lpdA NAD(P)H dehydrogenase (quinone), Mycobacterium tuberculosis

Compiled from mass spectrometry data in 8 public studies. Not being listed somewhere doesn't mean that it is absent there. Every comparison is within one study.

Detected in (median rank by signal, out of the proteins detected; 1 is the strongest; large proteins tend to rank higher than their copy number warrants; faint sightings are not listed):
cultured cells  #1300 of 2500 (7 studies, 300 to 1700)

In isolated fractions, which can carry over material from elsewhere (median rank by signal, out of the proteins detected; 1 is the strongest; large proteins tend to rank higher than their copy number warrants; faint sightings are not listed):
cultured cells, culture medium  #130 of 730 (1 study)

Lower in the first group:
acid stress pH 4.5 vs pH 6.5 — culture filtrate of Mycobacterium tuberculosis clinical isolate S169 cultures — 1.9× (n=3)